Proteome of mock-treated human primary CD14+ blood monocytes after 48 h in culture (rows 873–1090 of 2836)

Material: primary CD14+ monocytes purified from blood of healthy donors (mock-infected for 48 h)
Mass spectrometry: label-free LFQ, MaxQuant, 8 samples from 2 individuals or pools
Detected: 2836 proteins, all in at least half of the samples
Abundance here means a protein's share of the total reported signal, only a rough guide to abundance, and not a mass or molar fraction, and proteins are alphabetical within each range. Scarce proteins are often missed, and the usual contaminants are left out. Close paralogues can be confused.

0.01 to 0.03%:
Palmitoyl-protein thioesterase ABHD10, mitochondrial (ABHD10); Lysophosphatidylserine lipase ABHD12 (ABHD12); Putative protein-lysine deacylase ABHD14B (ABHD14B); Long-chain-fatty-acid--CoA ligase 4 (ACSL4); Adenosine deaminase (ADA); Double-stranded RNA-specific adenosine deaminase (ADAR); Adenosine kinase (ADK); Adenylosuccinate lyase (ADSL); Adenylosuccinate synthetase isozyme 2 (ADSS2); Mitochondrial inner membrane m-AAA protease component AFG3L2 (AFG3L2); Acylglycerol kinase, mitochondrial (AGK); Type-1 angiotensin II receptor-associated protein (AGTRAP); Aldehyde dehydrogenase family 16 member A1 (ALDH16A1); Aldehyde dehydrogenase family 3 member B1 (ALDH3B1); Delta-1-pyrroline-5-carboxylate dehydrogenase, mitochondrial (ALDH4A1); THO complex subunit 4 (ALYREF); Serine/threonine-protein phosphatase 6 regulatory ankyrin repeat subunit B (ANKRD44); AP-3 complex subunit mu-1 (AP3M1); Acylamino-acid-releasing enzyme (APEH); Apoptosis inhibitor 5 (API5).
ADP-ribosylation factor 5 (ARF5); ADP-ribosylation factor 6 (ARF6); Rho GTPase-activating protein 4 (ARHGAP4); Rho guanine nucleotide exchange factor 2 (ARHGEF2); Beta-arrestin-1 (ARRB1); ATPase family AAA domain-containing protein 3A (ATAD3A/ATAD3C); ATP synthase F(0) complex subunit f, mitochondrial (ATP5MF); V-type proton ATPase subunit D (ATP6V1D); Apoptosis regulator BAX (BAX); Basigin (BSG); Calcyclin-binding protein (CACYBP); Multifunctional protein CAD (CAD); Calmodulin-3 (CALM3/CALM2/CALM1); Platelet glycoprotein 4 (CD36); Leukocyte surface antigen CD47 (CD47); Macrosialin (CD68); HLA class II histocompatibility antigen gamma chain (CD74); Charged multivesicular body protein 4b (CHMP4B); Calponin-2 (CNN2); Protein canopy homolog 3 (CNPY3).
Bifunctional coenzyme A synthase (COASY); COP9 signalosome complex subunit 4 (COPS4); Carnitine O-palmitoyltransferase 2, mitochondrial (CPT2); Procathepsin L (CTSL); Cytochrome b-245 chaperone 1 (CYBC1); Cytochrome c (CYCS); Cytoplasmic FMR1-interacting protein 1 (CYFIP1); CYFIP-related Rac1 interactor A (CYRIA); Deoxycytidine kinase (DCK); m7GpppX diphosphatase (DCPS); Dynactin subunit 2 (DCTN2); L-xylulose reductase (DCXR); DNA damage-binding protein 1 (DDB1); ATP-dependent RNA helicase DDX1 (DDX1); Dihydrolipoyllysine-residue acetyltransferase component of pyruvate dehydrogenase complex, mitochondrial (DLAT); DnaJ homolog subfamily C member 3 (DNAJC3); Docking protein 2 (DOK2); Dolichol-phosphate mannosyltransferase subunit 1 (DPM1); Dipeptidyl peptidase 2 (DPP7); Elongation factor 1-beta (EEF1B2).
Eukaryotic translation initiation factor 3 subunit C (EIF3C/EIF3CL); Eukaryotic translation initiation factor 3 subunit H (EIF3H); Eukaryotic translation initiation factor 4H (EIF4H); Engulfment and cell motility protein 2 (ELMO2); Epoxide hydrolase 1 (EPHX1); Endoplasmic reticulum-Golgi intermediate compartment protein 1 (ERGIC1); Fatty acid synthase (FASN); Farnesyl pyrophosphate synthase (FDPS); Tyrosine-protein kinase Fes/Fps (FES); Peptidyl-prolyl cis-trans isomerase FKBP4 (FKBP4); Peptidyl-prolyl cis-trans isomerase FKBP5 (FKBP5); Filamin-B (FLNB); Fascin (FSCN1); RNA-binding protein FUS (FUS); Golgi-specific brefeldin A-resistance guanine nucleotide exchange factor 1 (GBF1); Stalled ribosome sensor GCN1 (GCN1); Rab GDP dissociation inhibitor alpha (GDI1); GTPase IMAP family member 8 (GIMAP8); Glycerol kinase (GK/GK3); Beta-galactosidase (GLB1).
Lactoylglutathione lyase (GLO1); Cytokine-like nuclear factor N-PAC (GLYR1); Ganglioside GM2 activator (GM2A); Guanine nucleotide-binding protein G(i) subunit alpha-3 (GNAI3); Phospholipid hydroperoxide glutathione peroxidase GPX4 (GPX4); Glycogen [starch] synthase, muscle (GYS1); Hepatoma-derived growth factor (HDGF); 3-hydroxyisobutyryl-CoA hydrolase, mitochondrial (HIBCH); HLA class II histocompatibility antigen, DM beta chain (HLA-DMB); Heme oxygenase 1 (HMOX1); Hydroxysteroid dehydrogenase-like protein 2 (HSDL2); Hypoxia up-regulated protein 1 (HYOU1); 2-hydroxyacyl-CoA lyase 2 (ILVBL); Ubiquitin-like protein ISG15 (ISG15); Integrin alpha-L (ITGAL); KH domain-containing, RNA-binding, signal transduction-associated protein 1 (KHDRBS1); Kinesin light chain 1 (KLC1); Leucine--tRNA ligase, cytoplasmic (LARS1); Dual specificity mitogen-activated protein kinase kinase 3 (MAP2K3); Methylcrotonoyl-CoA carboxylase beta chain, mitochondrial (MCCC2).
Calcium uniporter protein, mitochondrial (MCU); [F-actin]-monooxygenase MICAL1 (MICAL1); 55 kDa erythrocyte membrane protein (MPP1); MutS protein homolog 5 (MSH5); Myotrophin (MTPN); Interferon-induced GTP-binding protein Mx2 (MX2); Unconventional myosin-IXb (MYO9B); Myoferlin (MYOF); Nascent polypeptide-associated complex subunit alpha (NACA); Nucleosome assembly protein 1-like 4 (NAP1L4); Nuclear cap-binding protein subunit 1 (NCBP1); NADH dehydrogenase [ubiquinone] 1 alpha subcomplex subunit 13 (NDUFA13); NADH dehydrogenase [ubiquinone] 1 alpha subcomplex subunit 6 (NDUFA6); NADH dehydrogenase [ubiquinone] 1 alpha subcomplex subunit 8 (NDUFA8); NADH dehydrogenase [ubiquinone] 1 beta subcomplex subunit 10 (NDUFB10); Protein NipSnap homolog 2 (NIPSNAP2); Omega-amidase NIT2 (NIT2); Nucleoside diphosphate kinase A (NME1); Normal mucosa of esophagus-specific gene 1 protein (NMES1); Nuclear pore complex protein Nup155 (NUP155).
Nuclear pore complex protein Nup93 (NUP93); Succinyl-CoA:3-ketoacid coenzyme A transferase 1, mitochondrial (OXCT1); Serine/threonine-protein kinase OSR1 (OXSR1); Protein-arginine deiminase type-2 (PADI2); Platelet-activating factor acetylhydrolase IB subunit beta (PAFAH1B1); Platelet-activating factor acetylhydrolase IB subunit alpha2 (PAFAH1B2); Proliferating cell nuclear antigen (PCNA); Sister chromatid cohesion protein PDS5 homolog B (PDS5B); Xaa-Pro dipeptidase (PEPD); Urokinase plasminogen activator surface receptor (PLAUR); Putative phospholipase B-like 2 (PLBD2); Pleckstrin homology domain-containing family O member 2 (PLEKHO2); Multifunctional procollagen lysine hydroxylase and glycosyltransferase LH3 (PLOD3); Inorganic pyrophosphatase (PPA1); Peptidyl-prolyl cis-trans isomerase F, mitochondrial (PPIF); Serine/threonine-protein phosphatase PP1-alpha catalytic subunit (PPP1CA); Protein phosphatase 1 regulatory subunit 7 (PPP1R7); Serine/threonine-protein phosphatase 2A catalytic subunit alpha isoform (PPP2CA/PPP2CB); Serine/threonine-protein phosphatase 6 catalytic subunit (PPP6C); 26S proteasome non-ATPase regulatory subunit 14 (PSMD14).
26S proteasome non-ATPase regulatory subunit 4 (PSMD4); 26S proteasome non-ATPase regulatory subunit 5 (PSMD5); Polypyrimidine tract-binding protein 3 (PTBP3); Protein-tyrosine kinase 2-beta (PTK2B); Serine/threonine-protein phosphatase 2A activator (PTPA); Glycogen phosphorylase, brain form (PYGB); Ras-related protein Rab-1B (RAB1B); Ras-related protein Rab-6A (RAB6A/RAB6B); UV excision repair protein RAD23 homolog B (RAD23B); DNA repair protein RAD50 (RAD50); Ras association domain-containing protein 2 (RASSF2); Ribonuclease T2 (RNASET2); RNA-binding protein RO60 (RO60); Protein XRP2 (RP2); Large ribosomal subunit protein uL29 (RPL35); SUMO-activating enzyme subunit 1 (SAE1); Serine--tRNA ligase, cytoplasmic (SARS1); Ribosome maturation protein SBDS (SBDS); Lysosome membrane protein 2 (SCARB2); Protein transport protein Sec23B (SEC23B).
Protein transport protein Sec24C (SEC24C); Protein transport protein Sec31A (SEC31A); Translocation protein SEC63 homolog (SEC63); Septin-6 (SEPTIN6); SERPINE1 mRNA-binding protein 1 (SERBP1); Alpha-1-antichymotrypsin (SERPINA3); Protein SET (SET); Adapter SH3BGRL (SH3BGRL); SWI/SNF-related matrix-associated actin-dependent regulator of chromatin subfamily D member 2 (SMARCD2); Sorting nexin-5 (SNX5); Signal peptidase complex subunit 3 (SPCS3); Signal recognition particle subunit SRP68 (SRP68); Signal recognition particle subunit SRP72 (SRP72); Serine/arginine-rich splicing factor 2 (SRSF2); Signal transducer and activator of transcription 6 (STAT6); Serine/threonine-protein kinase 10 (STK10); Syntaxin-11 (STX11); Syntaxin-4 (STX4); Activated RNA polymerase II transcriptional coactivator p15 (SUB1); Sulfotransferase 1A1 (SULT1A1).
Antigen peptide transporter 2 (TAP2); Triokinase/FMN cyclase (TKFC); Toll-like receptor 8 (TLR8); Calcium load-activated calcium channel (TMCO1); Transmembrane emp24 domain-containing protein 2 (TMED2); Tropomodulin-3 (TMOD3); Thioredoxin-related transmembrane protein 4 (TMX4); DNA topoisomerase 2-beta (TOP2B); Tripeptidyl-peptidase 2 (TPP2); Transformer-2 protein homolog beta (TRA2B); Transcription intermediary factor 1-beta (TRIM28); Thioredoxin reductase 2, mitochondrial (TXNRD2); Ubiquitin-like modifier-activating enzyme 6 (UBA6); Ubiquitin-conjugating enzyme E2 L3 (UBE2L3/UBE2L5); E3 UFM1-protein ligase 1 (UFL1); Cytochrome b-c1 complex subunit 8 (UQCRQ); Ubiquitin carboxyl-terminal hydrolase 7 (USP7); Vesicle-associated membrane protein-associated protein A (VAPA); Pantetheine hydrolase VNN2 (VNN2); Intermembrane lipid transfer protein VPS13C (VPS13C).
Actin nucleation-promoting factor WAS (WAS); WASH complex subunit 4 (WASHC4); Xaa-Pro aminopeptidase 1 (XPNPEP1); Y-box-binding protein 1 (YBX1/YBX2/YBX3).

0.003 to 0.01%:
DNA dC->dU-editing enzyme APOBEC-3A (APOBEC3A/APOBEC3B); Dipeptidyl peptidase 1 (CTSC); Cytochrome b5 type B (CYB5B); Selenocysteine-specific elongation factor (EEFSEC); Eukaryotic translation initiation factor 3 subunit M (EIF3M); Elongin-B (ELOB); GrpE protein homolog 1, mitochondrial (GRPEL1); Lon protease homolog, mitochondrial (LONP1); NADH dehydrogenase [ubiquinone] iron-sulfur protein 5 (NDUFS5); Peroxisomal membrane protein 11B (PEX11B).
Proteasome subunit beta type-9 (PSMB9); Histone-binding protein RBBP4 (RBBP4); FACT complex subunit SSRP1 (SSRP1); CAAX prenyl protease 1 homolog (ZMPSTE24).